Polar metabolites in bronchoalveolar lavage fluid of saline-treated C57BL/6 mice

Adult male C57BL/6 mice received saline into the trachea as controls for a bleomycin lung-fibrosis model. The lungs were washed with saline to collect bronchoalveolar lavage fluid, which samples the fluid lining the airways and alveoli. Cells and debris were spun out before untargeted metabolite profiling of the cell-free fluid.

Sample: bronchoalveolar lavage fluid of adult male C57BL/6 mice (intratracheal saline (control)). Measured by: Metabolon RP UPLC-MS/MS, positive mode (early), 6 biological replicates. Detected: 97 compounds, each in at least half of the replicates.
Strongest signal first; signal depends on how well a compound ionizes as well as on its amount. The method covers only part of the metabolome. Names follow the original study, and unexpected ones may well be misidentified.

Choline
CAR 2:0
Glutamine
Taurine
Carnitine
Creatine
Betaine
Glycerophosphocholine
Glutamic acid
Alanine
Lysine
Proline
Arginine
Valine
Leucine
Isoleucine
Threonine
Phosphocholine
Urea
Citrulline
Phenylalanine
trans-4-Hydroxyproline
Adenosine
Glycine
Stachydrine
Aspartic acid
Tyrosine
Creatinine
Serine
Tryptophan
Asparagine
5-Aminovaleric acid betaine
Nicotinamide
Glycerophosphoethanolamine
gamma-Glutamylglutamine
Deoxycarnitine
Trimethylamine N-oxide
Spermidine
Ornithine
Trigonelline
Homostachydrine (tentative)
Fructosyllysine
Pipecolic acid
AMP
CAR 3:0
CAR 4:0
Ascorbic acid
Methionine sulfoxide
Pantothenic acid
N-Acetylglutamine
3-Ureidopropionic acid
Dimethylglycine
Uracil
Glutathione disulfide
Cystine
Glycerol 3-phosphate
N6-Methyllysine
Anserine
N1-Methyl-2-pyridone-5-carboxamide
Spermine
N-Acetylglycine
CAR 5:0
Cytosine
gamma-Glutamylglycine
4-Guanidinobutanoic acid
Guanosine
gamma-Glutamylmethionine
3-Hydroxyindolin-2-one
gamma-Glutamylthreonine
5'-Methylthioadenosine
Cysteine
gamma-Glutamylvaline
N6,N6,N6-Trimethyllysine
N-Acetylglutamic acid
N-Acetylasparagine
2-Hydroxyglutaric acid
Deoxycytidine
gamma-Glutamyllysine
1-Methylhistidine
ADMA or SDMA
gamma-Glutamylglutamic acid
Pro-Hyp-Pro
Serotonin
Ergothioneine
CMP
Thioproline
Nicotinamide N-oxide
gamma-Glutamylcitrulline (tentative)
Cysteine-glutathione disulfide
gamma-Glutamyltyrosine
2-Aminoheptanoic acid
2-Oxoarginine (tentative)
Phosphocreatine
N-Glycolylneuraminic acid
Hercynine (tentative)
5,6-Dihydrouridine
Quinolinic acid

Choline, acetylcarnitine, glutamine, taurine, carnitine, creatine, betaine and glycerophosphocholine lead the list, a mix of osmolytes and choline metabolites typical of airway lining fluid.